Title: XP_017263871.1 (cofilin-1) in Kryptolebias marmoratus

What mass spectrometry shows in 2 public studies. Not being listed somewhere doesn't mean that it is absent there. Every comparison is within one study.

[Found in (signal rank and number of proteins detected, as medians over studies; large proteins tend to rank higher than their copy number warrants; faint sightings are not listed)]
• forebrain: #50 of 1200 (1 study)
• brain: #60 of 810 (1 study)
• gonad: #130 of 370 (1 study)
• liver: #320 of 800 (1 study)